**Pitavastatin effects on the proteome of BRAF-inhibitor-adapted human K029A melanoma cells [1-217 of 435]**

K029A melanoma cells carrying the BRAF V600E mutation were chronically adapted to the BRAF inhibitor PLX4032 (vemurafenib). Acute BRAF inhibition is usually reported to raise the transcriptional coactivator PGC1α, but in this study chronic adaptation led to its epigenetic suppression. The adapted cells, carrying a LacZ control construct, were treated for 24 h with pitavastatin or with DMSO as vehicle. Pitavastatin inhibits HMG-CoA reductase, the rate-limiting enzyme of the mevalonate pathway, which depletes cholesterol and the isoprenoids used to prenylate small GTPases such as Rab and Rho proteins.

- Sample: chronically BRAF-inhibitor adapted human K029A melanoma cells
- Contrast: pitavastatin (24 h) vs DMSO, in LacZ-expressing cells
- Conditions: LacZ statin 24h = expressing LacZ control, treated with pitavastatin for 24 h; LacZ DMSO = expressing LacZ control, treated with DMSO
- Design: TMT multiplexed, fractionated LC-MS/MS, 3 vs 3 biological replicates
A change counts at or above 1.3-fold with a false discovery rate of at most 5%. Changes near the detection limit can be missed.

Of 6266 proteins tested, 232 were higher and 203 lower in “LacZ statin 24h” than in “LacZ DMSO”.

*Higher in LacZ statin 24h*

| gene name | description | factor | same direction in |
| --- | --- | --- | --- |
| LYPD3 | Ly6/PLAUR domain-containing protein 3 | 6x | 3/3 |
| RHOB | Rho-related GTP-binding protein RhoB | 4.9x | 3/3 |
| HMGCR | 3-hydroxy-3-methylglutaryl-coenzyme A reductase | 4.1x | 3/3 |
| JUN | Transcription factor Jun | 3.2x | 3/3 |
| PLAT | Tissue-type plasminogen activator | 2.8x | 3/3 |
| SPARC | SPARC | 2.8x | 3/3 |
| INHBA | Inhibin beta A chain | 2.7x | 3/3 |
| MIER2 | Mesoderm induction early response protein 2 | 2.5x | 3/3 |
| CST3 | Cystatin-C | 2.4x | 3/3 |
| COL6A1 | Collagen alpha-1(VI) chain | 2.4x | 3/3 |
| LUM | Lumican | 2.3x | 3/3 |
| RIT1 | GTP-binding protein Rit1 | 2.3x | 3/3 |
| CLSTN1 | Calsyntenin-1 | 2.2x | 3/3 |
| ZC3HAV1 | Zinc finger CCCH-type antiviral protein 1 | 2.2x | 3/3 |
| FBLN1 | Fibulin-1 | 2.1x | 3/3 |
| TNC | Tenascin | 2.1x | 3/3 |
| LMBRD2 | G-protein coupled receptor-associated protein LMBRD2 | 2.1x | 3/3 |
| ITM2C | Integral membrane protein 2C | 2.1x | 3/3 |
| CFH | Complement factor H | 2x | 3/3 |
| RAB11A | Ras-related protein Rab-11A | 2x | 3/3 |
| C3 | Complement C3 | 2x | 3/3 |
| THBS4 | Thrombospondin-4 | 2x | 3/3 |
| PCOLCE | Procollagen C-endopeptidase enhancer 1 | 2x | 3/3 |
| DDR1 | Epithelial discoidin domain-containing receptor 1 | 2x | 3/3 |
| PMEPA1 | Protein TMEPAI | 2x | 3/3 |
| SERPINE2 | Glia-derived nexin | 2x | 3/3 |
| CEMIP | Cell migration-inducing and hyaluronan-binding protein | 1.9x | 3/3 |
| MVP | Major vault protein | 1.9x | 3/3 |
| CD74 | HLA class II histocompatibility antigen gamma chain | 1.9x | 3/3 |
| TRAF1 | TNF receptor-associated factor 1 | 1.9x | 3/3 |
| MMP16 | Matrix metalloproteinase-16 | 1.9x | 3/3 |
| STRA6 | Receptor for retinol uptake STRA6 | 1.9x | 3/3 |
| SERPINA3 | Alpha-1-antichymotrypsin | 1.9x | 3/3 |
| TRIM3 | Tripartite motif-containing protein 3 | 1.9x | 3/3 |
| AKR1C1 | Aldo-keto reductase family 1 member C1 | 1.8x | 3/3 |
| SDC2 | Syndecan-2 | 1.8x | 3/3 |
| ECM1 | Extracellular matrix protein 1 | 1.8x | 3/3 |
| TRPV4 | Transient receptor potential cation channel subfamily V member 4 | 1.8x | 3/3 |
| SHISA2 | Protein shisa-2 homolog | 1.8x | 3/3 |
| SYT11 | Synaptotagmin-11 | 1.8x | 3/3 |
| ITM2B | Integral membrane protein 2B | 1.8x | 3/3 |
| CD55 | Complement decay-accelerating factor | 1.8x | 3/3 |
| TNFRSF1A | Tumor necrosis factor receptor superfamily member 1A | 1.8x | 3/3 |
| APP | Amyloid-beta precursor protein | 1.8x | 3/3 |
| PTPRJ | Receptor-type tyrosine-protein phosphatase eta | 1.8x | 3/3 |
| GNG4 | Guanine nucleotide-binding protein G(I)/G(S)/G(O) subunit gamma-4 | 1.8x | 3/3 |
| ATP2B4 | Plasma membrane calcium-transporting ATPase 4 | 1.8x | 3/3 |
| ERBB3 | Receptor tyrosine-protein kinase erbB-3 | 1.8x | 3/3 |
| APOE | Apolipoprotein E | 1.7x | 3/3 |
| ST6GAL1 | Beta-galactoside alpha-2,6-sialyltransferase 1 | 1.7x | 3/3 |
| PSAP | Prosaposin | 1.7x | 3/3 |
| RHBDF1 | Inactive rhomboid protein 1 | 1.7x | 3/3 |
| NAP1L1 | Nucleosome assembly protein 1-like 1 | 1.7x | 3/3 |
| CSPG4 | Chondroitin sulfate proteoglycan 4 | 1.7x | 3/3 |
| TDG | G/T mismatch-specific thymine DNA glycosylase | 1.7x | 3/3 |
| TNFRSF19 | Tumor necrosis factor receptor superfamily member 19 | 1.7x | 3/3 |
| MYO1G | Unconventional myosin-Ig | 1.7x | 3/3 |
| CENPE | Centromere-associated protein E | 1.7x | 3/3 |
| LAMA4 | Laminin subunit alpha-4 | 1.7x | 3/3 |
| C4A | Complement C4-A | 1.7x | 3/3 |
| ITGB4 | Integrin beta-4 | 1.7x | 3/3 |
| DDAH2 | Putative hydrolase DDAH2 | 1.7x | 3/3 |
| TMEM132A | Transmembrane protein 132A | 1.7x | 3/3 |
| GNG2 | Guanine nucleotide-binding protein subunit gamma | 1.7x | 3/3 |
| SLC1A4 | Neutral amino acid transporter A | 1.7x | 3/3 |
| PBXIP1 | Pre-B-cell leukemia transcription factor-interacting protein 1 | 1.7x | 3/3 |
| APLP2 | Amyloid beta precursor like protein 2 | 1.6x | 3/3 |
| FGFRL1 | Fibroblast growth factor receptor-like 1 | 1.6x | 3/3 |
| DAG1 | Dystroglycan 1 | 1.6x | 3/3 |
| GRN | Progranulin | 1.6x | 3/3 |
| SNX29 | Sorting nexin-29 | 1.6x | 3/3 |
| PCDH1 | Protocadherin-1 | 1.6x | 3/3 |
| FLT1 | Vascular endothelial growth factor receptor 1 | 1.6x | 3/3 |
| INPP5F | Phosphatidylinositide phosphatase SAC2 | 1.6x | 3/3 |
| RHOA | Transforming protein RhoA | 1.6x | 3/3 |
| SRPX | Sushi repeat-containing protein SRPX | 1.6x | 3/3 |
| PRNP | Major prion protein | 1.6x | 3/3 |
| FST | Follistatin | 1.6x | 3/3 |
| NR4A1 | Nuclear receptor subfamily 4 group A member 1 | 1.6x | 3/3 |
| TEP1 | Telomerase protein component 1 | 1.6x | 3/3 |
| PTPRS | Receptor-type tyrosine-protein phosphatase S | 1.6x | 3/3 |
| NID1 | Nidogen-1 | 1.6x | 3/3 |
| TMEM59 | Transmembrane protein 59 | 1.6x | 3/3 |
| ANKH | Mineralization regulator ANKH | 1.6x | 3/3 |
| HSPG2 | Basement membrane-specific heparan sulfate proteoglycan core protein | 1.6x | 3/3 |
| IGSF3 | Immunoglobulin superfamily member 3 | 1.6x | 3/3 |
| CD109 | CD109 antigen | 1.5x | 3/3 |
| AKR1C3 | Aldo-keto reductase family 1 member C3 | 1.5x | 3/3 |
| CROCC | Rootletin | 1.5x | 3/3 |
| RBM47 | RNA-binding protein 47 | 1.5x | 3/3 |
| CALCOCO1 | Calcium-binding and coiled-coil domain-containing protein 1 | 1.5x | 3/3 |
| F11R | Junctional adhesion molecule A | 1.5x | 3/3 |
| FN1 | Fibronectin | 1.5x | 3/3 |
| IFNGR1 | Interferon gamma receptor 1 | 1.5x | 3/3 |
| ITGB8 | Integrin beta-8 | 1.5x | 3/3 |
| SULT1A3 | Sulfotransferase 1A3 | 1.5x | 3/3 |
| IGLL5 | Immunoglobulin lambda-like polypeptide 5 | 1.5x | 3/3 |
| PDCD4 | Programmed cell death protein 4 | 1.5x | 3/3 |
| PAPSS2 | Bifunctional 3'-phosphoadenosine 5'-phosphosulfate synthase 2 | 1.5x | 3/3 |
| MFAP3 | Microfibril-associated glycoprotein 3 | 1.5x | 3/3 |
| MAP1LC3B | Microtubule-associated protein 1 light chain 3 beta | 1.5x | 3/3 |
| IL6ST | Interleukin-6 receptor subunit beta | 1.5x | 3/3 |
| SLC26A2 | Sulfate transporter | 1.5x | 3/3 |
| PTPRA | Receptor-type tyrosine-protein phosphatase alpha | 1.5x | 3/3 |
| PC | Pyruvate carboxylase, mitochondrial | 1.5x | 3/3 |
| NFATC2 | Nuclear factor of activated T-cells, cytoplasmic 2 | 1.5x | 3/3 |
| TINAGL1 | Tubulointerstitial nephritis antigen-like | 1.5x | 3/3 |
| MFGE8 | Lactadherin | 1.5x | 3/3 |
| SLC5A3 | Sodium/myo-inositol cotransporter | 1.5x | 3/3 |

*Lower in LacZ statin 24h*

| gene name | name | factor | same direction in |
| --- | --- | --- | --- |
| RAB20 | Ras-related protein Rab-20 | 4.1x | 3/3 |
| CCN1 | CCN family member 1 | 3.7x | 3/3 |
| TFAP4 | Transcription factor AP-4 | 2.2x | 3/3 |
| PCLAF | PCNA-associated factor | 2.1x | 3/3 |
| VDR | Vitamin D3 receptor | 2.1x | 3/3 |
| CDC20 | Cell division cycle protein 20 homolog | 2.1x | 3/3 |
| PAWR | PRKC apoptosis WT1 regulator protein | 2.1x | 3/3 |
| MCM10 | Protein MCM10 homolog | 1.9x | 3/3 |
| DTL | Denticleless protein homolog | 1.9x | 3/3 |
| SH3BP4 | SH3 domain-binding protein 4 | 1.8x | 3/3 |
| WWC2 | Protein WWC2 | 1.8x | 3/3 |
| CCNB1 | G2/mitotic-specific cyclin-B1 | 1.8x | 3/3 |
| CDC7 | Cell division cycle 7-related protein kinase | 1.8x | 3/3 |
| MKI67 | Proliferation marker protein Ki-67 | 1.7x | 3/3 |
| DLC1 | Rho GTPase-activating protein 7 | 1.7x | 3/3 |
| EXO1 | Exonuclease 1 | 1.7x | 3/3 |
| TOP2A | DNA topoisomerase 2-alpha | 1.7x | 3/3 |
| RAD51AP1 | RAD51-associated protein 1 | 1.7x | 3/3 |
| KNSTRN | Small kinetochore-associated protein | 1.7x | 3/3 |
| UHRF1 | E3 ubiquitin-protein ligase UHRF1 | 1.7x | 3/3 |
| RAB29 | Ras-related protein Rab-7L1 | 1.7x | 3/3 |
| TPRN | Taperin | 1.7x | 3/3 |
| SKA3 | Spindle and kinetochore-associated protein 3 | 1.7x | 3/3 |
| BUB1 | Mitotic checkpoint serine/threonine-protein kinase BUB1 | 1.7x | 3/3 |
| AEN | Apoptosis-enhancing nuclease | 1.7x | 3/3 |
| RHOF | Rho-related GTP-binding protein RhoF | 1.7x | 3/3 |
| PLK1 | Serine/threonine-protein kinase PLK1 | 1.7x | 3/3 |
| CCDC77 | Coiled-coil domain-containing protein 77 | 1.7x | 3/3 |
| HOXB9 | Homeobox protein Hox-B9 | 1.6x | 3/3 |
| CCN2 | CCN family member 2 | 1.6x | 3/3 |
| UBE2S | Ubiquitin-conjugating enzyme E2 S | 1.6x | 3/3 |
| HMMR | Hyaluronan mediated motility receptor | 1.6x | 3/3 |
| DNA2 | DNA replication ATP-dependent helicase/nuclease DNA2 | 1.6x | 3/3 |
| MISP | Mitotic interactor and substrate of PLK1 | 1.6x | 3/3 |
| SKA1 | SKA complex subunit 1 | 1.6x | 3/3 |
| TBX3 | T-box transcription factor TBX3 | 1.6x | 3/3 |
| KIF11 | Kinesin-like protein KIF11 | 1.6x | 3/3 |
| H3-4 | Histone H3.1t | 1.6x | 3/3 |
| CDC42EP1 | Cdc42 effector protein 1 | 1.6x | 3/3 |
| THAP4 | Peroxynitrite isomerase THAP4 | 1.6x | 3/3 |
| OIP5 | Protein Mis18-beta | 1.6x | 3/3 |
| CLSPN | Claspin | 1.6x | 3/3 |
| UBE2T | Ubiquitin-conjugating enzyme E2 T | 1.6x | 3/3 |
| ZWINT | Outer kinetochore KNL1 complex subunit ZWINT | 1.6x | 3/3 |
| DUSP6 | Dual specificity protein phosphatase 6 | 1.6x | 3/3 |
| AMOTL2 | Angiomotin-like protein 2 | 1.6x | 3/3 |
| CDC42EP2 | Cdc42 effector protein 2 | 1.6x | 3/3 |
| RRM2 | Ribonucleoside-diphosphate reductase subunit M2 | 1.6x | 3/3 |
| ETS1 | Protein C-ets-1 | 1.6x | 3/3 |
| ENC1 | Ectoderm-neural cortex protein 1 | 1.6x | 3/3 |
| DNAAF2 | Protein kintoun | 1.6x | 3/3 |
| TK1 | Thymidine kinase | 1.6x | 3/3 |
| SIX1 | Homeobox protein SIX1 | 1.6x | 3/3 |
| KIF2C | Kinesin-like protein KIF2C | 1.6x | 3/3 |
| MRFAP1 | MORF4 family-associated protein 1 | 1.6x | 3/3 |
| NUSAP1 | Nucleolar and spindle-associated protein 1 | 1.6x | 3/3 |
| KPNA2 | Importin subunit alpha-1 | 1.6x | 3/3 |
| KIF18A | Kinesin-like protein KIF18A | 1.6x | 3/3 |
| HELLS | Helicase, lymphoid-specific, isoform CRA_b | 1.6x | 3/3 |
| IFRD2 | Interferon-related developmental regulator 2 | 1.5x | 3/3 |
| CEBPB | CCAAT/enhancer-binding protein beta | 1.5x | 3/3 |
| FLI1 | Friend leukemia integration 1 transcription factor | 1.5x | 3/3 |
| APEX2 | DNA-(apurinic or apyrimidinic site) endonuclease 2 | 1.5x | 3/3 |
| KIF20A | Kinesin-like protein KIF20A | 1.5x | 3/3 |
| DDX11 | ATP-dependent DNA helicase DDX11 | 1.5x | 3/3 |
| LIMA1 | LIM domain and actin-binding protein 1 | 1.5x | 3/3 |
| MIS18BP1 | Mis18-binding protein 1 | 1.5x | 3/3 |
| CSRP2 | Cysteine and glycine-rich protein 2 | 1.5x | 3/3 |
| CEP57 | Centrosomal protein of 57 kDa | 1.5x | 3/3 |
| RAB24 | Ras-related protein Rab-24 | 1.5x | 3/3 |
| EMILIN1 | EMILIN-1 | 1.5x | 3/3 |
| BUB1B | Mitotic checkpoint serine/threonine-protein kinase BUB1 beta | 1.5x | 3/3 |
| THBS1 | Thrombospondin-1 | 1.5x | 3/3 |
| POU3F2 | POU domain, class 3, transcription factor 2 | 1.5x | 3/3 |
| RAB12 | Ras-related protein Rab-12 | 1.5x | 3/3 |
| RAB36 | Ras-related protein Rab-36 | 1.5x | 3/3 |
| ATF7 | Cyclic AMP-dependent transcription factor ATF-7 | 1.5x | 3/3 |
| ESCO2 | N-acetyltransferase ESCO2 | 1.5x | 3/3 |
| LY6K | Lymphocyte antigen 6K | 1.5x | 3/3 |
| RAB13 | Ras-related protein Rab-13 | 1.5x | 3/3 |
| DLGAP5 | Disks large-associated protein 5 | 1.5x | 3/3 |
| SPART | Spartin | 1.5x | 3/3 |
| RFWD3 | E3 ubiquitin-protein ligase RFWD3 | 1.5x | 3/3 |
| FAM83D | Chromosome 20 open reading frame 129 | 1.5x | 3/3 |
| OBI1 | ORC ubiquitin ligase 1 | 1.5x | 3/3 |
| CASP2 | Caspase-2 | 1.5x | 3/3 |
| PINX1 | PIN2/TERF1-interacting telomerase inhibitor 1 | 1.5x | 3/3 |
| CENPQ | Centromere protein Q | 1.5x | 3/3 |
| BRCA2 | Breast cancer type 2 susceptibility protein | 1.5x | 3/3 |
| XRCC3 | DNA repair protein XRCC3 | 1.5x | 3/3 |
| GLIS3 | Zinc finger protein GLIS3 | 1.5x | 3/3 |
| PTAR1 | Protein prenyltransferase alpha subunit repeat-containing protein 1 | 1.5x | 3/3 |
| CBX2 | Chromobox protein homolog 2 | 1.5x | 3/3 |
| MPRIP | Myosin phosphatase Rho-interacting protein | 1.5x | 3/3 |
| SNAPC1 | snRNA-activating protein complex subunit 1 | 1.5x | 3/3 |
| RNF168 | E3 ubiquitin-protein ligase RNF168 | 1.5x | 3/3 |
| SHQ1 | Protein SHQ1 homolog | 1.5x | 3/3 |
| CDCA2 | Cell division cycle-associated protein 2 | 1.5x | 3/3 |
| ALKBH2 | DNA oxidative demethylase ALKBH2 | 1.5x | 3/3 |
| LARP4 | La-related protein 4 | 1.5x | 3/3 |
| MTBP | Mdm2-binding protein | 1.5x | 3/3 |
| UBE2C | Ubiquitin-conjugating enzyme E2 C | 1.5x | 3/3 |
| SPICE1 | Spindle and centriole-associated protein 1 | 1.4x | 3/3 |
| RHOG | Rho-related GTP-binding protein RhoG | 1.4x | 3/3 |
| ARHGAP11A | Rho GTPase-activating protein 11A | 1.4x | 3/3 |
| USP1 | Ubiquitin carboxyl-terminal hydrolase 1 | 1.4x | 3/3 |
| COQ7 | NADPH-dependent 3-demethoxyubiquinone 3-hydroxylase, mitochondrial | 1.4x | 3/3 |
| CNN2 | Calponin | 1.4x | 3/3 |

Sterol-depletion feedback is evident: HMG-CoA reductase itself rises about fourfold and the LDL receptor also increases, as expected when SREBP2 is activated. RhoB, a short-lived GTPase known to accumulate when its prenylation is blocked, is among the most induced proteins. Many mitotic and DNA-replication proteins fall, including cyclin B1, CDC20, PLK1, BUB1, Ki-67 and topoisomerase IIα, consistent with slowed proliferation.